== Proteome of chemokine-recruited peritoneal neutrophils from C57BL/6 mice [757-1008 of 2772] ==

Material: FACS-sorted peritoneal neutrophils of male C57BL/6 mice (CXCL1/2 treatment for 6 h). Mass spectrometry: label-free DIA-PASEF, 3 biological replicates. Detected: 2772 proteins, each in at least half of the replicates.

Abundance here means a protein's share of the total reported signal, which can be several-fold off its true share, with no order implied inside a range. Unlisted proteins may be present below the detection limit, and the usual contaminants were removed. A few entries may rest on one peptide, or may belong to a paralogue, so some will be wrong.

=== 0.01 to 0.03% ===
gene,description
Acad9,"Complex I assembly factor ACAD9, mitochondrial"
Acap2,"Arf-GAP with coiled-coil, ANK repeat and PH domain-containing protein 2"
Acot11,Acyl-coenzyme A thioesterase 11
Actbl2,Beta-actin-like protein 2
Actl6a,Actin-like protein 6A
Adgre5,Adhesion G protein-coupled receptor E5
Adh5,Alcohol dehydrogenase class-3
Adprh,ADP-ribosylhydrolase ARH1
Ahsa1,Activator of 90 kDa heat shock protein ATPase homolog 1
Aip,AH receptor-interacting protein
Akr1a1,Aldo-keto reductase family 1 member A1
Amdhd2,N-acetylglucosamine-6-phosphate deacetylase
Ankrd13a,Ankyrin repeat domain-containing protein 13A
Ap2a1,AP-2 complex subunit alpha-1
Ap2a2,AP-2 complex subunit alpha-2
Ap2m1,AP-2 complex subunit mu
Ap2s1,AP-2 complex subunit sigma
Aqr,RNA helicase aquarius
Arhgap1,Rho GTPase-activating protein 1
Arhgap30,Rho GTPase-activating protein 30
Arhgap9,ArhGAP9
Arl8b,ADP-ribosylation factor-like protein 8B
Asah1,Acid ceramidase
Atp1b1,Sodium/potassium-transporting ATPase subunit beta-1
Atp5me,"ATP synthase F(0) complex subunit e, mitochondrial"
Atp5mf,"ATP synthase F(0) complex subunit f, mitochondrial"
Atp5pd,"ATP synthase peripheral stalk subunit d, mitochondrial"
Atp6v1g1,V-type proton ATPase subunit G 1
Atxn10,Ataxin-10
Bin2,Bridging integrator 2
Bmx,Cytoplasmic tyrosine-protein kinase BMX
Brd3,Bromodomain-containing protein 3
Bzw1,eIF5-mimic protein 2
Cacybp,Calcyclin-binding protein
Camk2d,Calcium/calmodulin-dependent protein kinase type II subunit delta
Caprin1,Caprin-1
Cat,Catalase
Cbfb,Core-binding factor subunit beta
Cfap53,Cilia- and flagella-associated protein 53
Cfp,Properdin
Chdh,"Choline dehydrogenase, mitochondrial"
Chmp4b,Charged multivesicular body protein 4b
Clint1,Clathrin interactor 1
Cma1,Chymase
Cnpy3,Protein canopy homolog 3
Copb2,Coatomer subunit beta'
Cpa3,Mast cell carboxypeptidase A
Cpne2,Copine-2
Cpt2,"Carnitine O-palmitoyltransferase 2, mitochondrial"
Crip1,Cysteine-rich protein 1
Cse1l,Exportin-2
Ctbp1,C-terminal-binding protein 1
Ctsh,Pro-cathepsin H
Cyb5r3,NADH-cytochrome b5 reductase 3
Cybc1,Cytochrome b-245 chaperone 1
Cyfip2,Cytoplasmic FMR1-interacting protein 2
Cyp11a1,"Cholesterol side-chain cleavage enzyme, mitochondrial"
Dbi,Acyl-CoA-binding protein
Dcps,m7GpppX diphosphatase
Dcun1d4,DCN1-like protein 4
Ddx1,ATP-dependent RNA helicase DDX1
Ddx21,Nucleolar RNA helicase 2
Dnajc3,DnaJ homolog subfamily C member 3
Dock2,Dedicator of cytokinesis protein 2
Dok3,Docking protein 3
Echs1,"Enoyl-CoA hydratase, mitochondrial"
Eci1,"Enoyl-CoA delta isomerase 1, mitochondrial"
Eftud2,116 kDa U5 small nuclear ribonucleoprotein component
Eif3b,Eukaryotic translation initiation factor 3 subunit B
Eif3e,Eukaryotic translation initiation factor 3 subunit E
Eif3h,Eukaryotic translation initiation factor 3 subunit H
Eif3i,Eukaryotic translation initiation factor 3 subunit I
Eif3k,Eukaryotic translation initiation factor 3 subunit K
Eif4g1,Eukaryotic translation initiation factor 4 gamma 1
Eps15,Epidermal growth factor receptor substrate 15
Erp29,Endoplasmic reticulum resident protein 29
Erp44,Endoplasmic reticulum resident protein 44
Fbp1,"Fructose-1,6-bisphosphatase 1"
Fkbp5,Peptidyl-prolyl cis-trans isomerase FKBP5
Fmo5,Flavin-containing monooxygenase 5
Fn1,Fibronectin
Fosl2,Fos-related antigen 2
Galk1,Galactokinase
Gapvd1,GTPase-activating protein and VPS9 domain-containing protein 1
Gars1,Glycine--tRNA ligase
Gart,Trifunctional purine biosynthetic protein adenosine-3
Gdi1,Rab GDP dissociation inhibitor alpha
Gfpt1,Glutamine--fructose-6-phosphate aminotransferase [isomerizing] 1
Glo1,Lactoylglutathione lyase
Gm10854,Uncharacterized protein
Gmfb,Glia maturation factor beta
Gmip,GEM-interacting protein
Gpd1l,Glycerol-3-phosphate dehydrogenase 1-like protein
Grk2,Beta-adrenergic receptor kinase 1
Gspt1,Eukaryotic peptide chain release factor GTP-binding subunit ERF3A
Hadha,"Trifunctional enzyme subunit alpha, mitochondrial"
Hdgf,Hepatoma-derived growth factor
Hibch,"3-hydroxyisobutyryl-CoA hydrolase, mitochondrial"
Hnrnpll,Heterogeneous nuclear ribonucleoprotein L-like
Hspa4,Heat shock 70 kDa protein 4
Idh3a,"Isocitrate dehydrogenase [NAD] subunit alpha, mitochondrial"
Ilf3,Interleukin enhancer-binding factor 3
Ilk,Scaffold protein ILK
Iqgap2,Ras GTPase-activating-like protein IQGAP2
Itgal,Integrin alpha-L
Kdm1a,Lysine-specific histone demethylase 1A
Kif5b,Kinesin-1 heavy chain
Kpnb1,Importin subunit beta-1
Lbp,Lipopolysaccharide-binding protein
Lcp2,Lymphocyte cytosolic protein 2
Lgals9,Galectin-9
Lmnb2,Lamin-B2
Lrg1,Leucine-rich HEV glycoprotein
Lrrc47,Leucine-rich repeat-containing protein 47
Map4,Microtubule-associated protein 4
Mcm7,DNA replication licensing factor MCM7
Mogs,Mannosyl-oligosaccharide glucosidase
Mpc1,Mitochondrial pyruvate carrier 1
Mpp1,55 kDa erythrocyte membrane protein
Mug1,Murinoglobulin-1
Myo1g,Unconventional myosin-Ig
Nampt,Nicotinamide phosphoribosyltransferase
Napa,Alpha-soluble NSF attachment protein
Ncf4,Neutrophil cytosol factor 4
Ncl,Nucleolin
Ncln,BOS complex subunit NCLN
Ndufa12,NADH dehydrogenase [ubiquinone] 1 alpha subcomplex subunit 12
Ndufs1,"NADH-ubiquinone oxidoreductase 75 kDa subunit, mitochondrial"
Ngly1,Peptide-N(4)-(N-acetyl-beta-glucosaminyl)asparagine amidase
Nhsl2,NHS-like protein 2
Nmral1,NmrA-like family domain-containing protein 1
Nucks1,Nuclear ubiquitous casein and cyclin-dependent kinase substrate 1
Nudt21,Cleavage and polyadenylation specificity factor subunit 5
Numa1,Nuclear mitotic apparatus protein 1
Nup93,Nuclear pore complex protein Nup93
Olr1,Oxidized low-density lipoprotein receptor 1
Osbpl9,Oxysterol-binding protein-related protein 9
Pafah1b1,Platelet-activating factor acetylhydrolase IB subunit beta
Pag1,Phosphoprotein associated with glycosphingolipid-enriched microdomains 1
Pcbp1,Poly(rC)-binding protein 1
Pcna,Proliferating cell nuclear antigen
Pdia6,Protein disulfide-isomerase A6
Pex12,Peroxisome assembly protein 12
Pfas,Phosphoribosylformylglycinamidine synthase
Pfdn1,Prefoldin subunit 1
Pfkfb4,"6-phosphofructo-2-kinase/fructose-2,6-bisphosphatase 4"
Pfkp,"ATP-dependent 6-phosphofructokinase, platelet type"
Pgm2,Phosphopentomutase
Phf5a,PHD finger-like domain-containing protein 5A
Phospho1,Phosphoethanolamine/phosphocholine phosphatase
Plaur,Urokinase plasminogen activator surface receptor
Plek,Pleckstrin
Plg,Plasminogen
Polr2a,DNA-directed RNA polymerase II subunit RPB1
Prdx3,"Thioredoxin-dependent peroxide reductase, mitochondrial"
Prep,Prolyl endopeptidase
Prkaa1,5'-AMP-activated protein kinase catalytic subunit alpha-1
Prkacb,cAMP-dependent protein kinase catalytic subunit beta
Prkcb,Protein kinase C beta type
Prmt1,Protein arginine N-methyltransferase 1
Psma2,Proteasome subunit alpha type-2
Psma7,Proteasome subunit alpha type-7
Psmb4,Proteasome subunit beta type-4
Psmc2,26S proteasome regulatory subunit 7
Psmc3,26S proteasome regulatory subunit 6A
Psmc4,26S proteasome regulatory subunit 6B
Psmd11,26S proteasome non-ATPase regulatory subunit 11
Psmd13,26S proteasome non-ATPase regulatory subunit 13
Psmd14,26S proteasome non-ATPase regulatory subunit 14
Ptgs1,Prostaglandin G/H synthase 1
Ptk2b,Protein-tyrosine kinase 2-beta
Puf60,Poly(U)-binding-splicing factor PUF60
Pycr3,Pyrroline-5-carboxylate reductase 3
Pygb,"Glycogen phosphorylase, brain form"
Qdpr,Dihydropteridine reductase
Qki,KH domain-containing RNA-binding protein QKI
Rab2a,Ras-related protein Rab-2A
Rab32,Ras-related protein Rab-32
Rab5c,Ras-related protein Rab-5C
Rab7a,Ras-related protein Rab-7a
Raly,RNA-binding protein Raly
Rassf2,Ras association domain-containing protein 2
Rbm14,RNA-binding protein 14
Rcsd1,CapZ-interacting protein
Rheb,GTP-binding protein Rheb
Rigi,Antiviral innate immune response receptor RIG-I
Rpl14,Large ribosomal subunit protein eL14
Rpl19,Large ribosomal subunit protein eL19
Rpl30,Large ribosomal subunit protein eL30
Rpl35,Large ribosomal subunit protein uL29
Rplp0,Large ribosomal subunit protein uL10
Rps13,Small ribosomal subunit protein uS15
Rps23,Small ribosomal subunit protein uS12
Rps6ka3,Ribosomal protein S6 kinase alpha-3
Rrbp1,Ribosome-binding protein 1
Rtn3,Reticulon-3
RTRAF,"RNA transcription, translation and transport factor protein"
Sars1,"Serine--tRNA ligase, cytoplasmic"
Sart3,"Spliceosome associated factor 3, U4/U6 recycling protein"
Sdcbp,Syntenin-1
Sdhb,"Succinate dehydrogenase [ubiquinone] iron-sulfur subunit, mitochondrial"
Sec13,Protein SEC13 homolog
Selenbp1,Methanethiol oxidase
Septin9,Septin-9
Sf3a1,Splicing factor 3A subunit 1
Sf3b1,Splicing factor 3B subunit 1
Sh3bgrl,Adapter Sh3bgrl
Sh3bp1,SH3 domain-binding protein 1
Slc25a24,Mitochondrial adenyl nucleotide antiporter SLC25A24
Slfn1,Schlafen family member 1
Smap2,Stromal membrane-associated protein 2
Smarca5,SWI/SNF-related matrix-associated actin-dependent regulator of chromatin subfamily A member 5
Snap23,Synaptosomal-associated protein 23
Snrpa1,U2 small nuclear ribonucleoprotein A'
Snrpb/Snrpn,Small nuclear ribonucleoprotein-associated protein B
Spcs1,Signal peptidase complex subunit 1
Spcs2,Signal peptidase complex subunit 2
Srp9,Signal recognition particle 9 kDa protein
Srrt,Serrate RNA effector molecule homolog
Srsf4,Serine/arginine-rich splicing factor 4
Ssr4,Translocon-associated protein subunit delta
Ssrp1,FACT complex subunit SSRP1
Stom,Stomatin
Sumo1,Small ubiquitin-related modifier 1
Syk,Tyrosine-protein kinase SYK
Tapbp,Tapasin
Tardbp,TAR DNA-binding protein 43
Tcea1,Transcription elongation factor A protein 1
Thbs1,Thrombospondin-1
Tlr11,Toll-like receptor 11
Tmem43,Transmembrane protein 43
Tnpo1,Transportin-1
Tollip,Toll-interacting protein
Top2b,DNA topoisomerase 2-beta
Tor1aip1,Torsin-1A-interacting protein 1
Tpr,Nucleoprotein TPR
Tuba1a,Tubulin alpha-1A chain
Tubb4b,Tubulin beta-4B chain
Ube2n,Ubiquitin-conjugating enzyme E2 N
Ubqln1,Ubiquilin-1
Ufc1,Ubiquitin-fold modifier-conjugating enzyme 1
Ufd1,Ubiquitin recognition factor in ER-associated degradation protein 1
Ugt1a7,UDP-glucuronosyltransferase 1A7
Upf1,Regulator of nonsense transcripts 1
Uqcrb,Cytochrome b-c1 complex subunit 7
Uqcrfs1,"Cytochrome b-c1 complex subunit Rieske, mitochondrial"
Usp5,Ubiquitin carboxyl-terminal hydrolase 5
Vapb,Vesicle-associated membrane protein-associated protein B
Vars1,Valine--tRNA ligase
Wdr5,WD repeat-containing protein 5
Xpo1,Exportin-1
Zmpste24,CAAX prenyl protease 1 homolog